# Plasmodium falciparum Uncharacterized protein (PF3D7_1469800)

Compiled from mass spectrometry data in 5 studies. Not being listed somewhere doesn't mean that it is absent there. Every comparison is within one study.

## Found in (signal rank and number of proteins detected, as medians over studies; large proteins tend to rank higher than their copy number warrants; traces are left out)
- asexual blood stage (Plasmodium falciparum with Homo sapiens) | #2000 of 5900 (1 study)
- cultured cells | #2300 of 3800 (2 studies, 2300 to 2400)
- gametocytes | #2700 of 4300 (1 study)

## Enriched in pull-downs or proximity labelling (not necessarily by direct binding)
- GFP-trap pull-downs from nuclear extract of mixed-stage asexual Plasmodium falciparum 3D7 parasites | BDP1-GFP pull-down vs control beads | 4.4-fold (n=4)
- streptavidin pull-downs from schizont-stage Plasmodium falciparum NF54 parasites cultured in human erythrocytes | PfSAMS-GFP-BirA pull-down vs wild-type NF54 control pull-down | quantified only in PfSAMS BioID (n=3)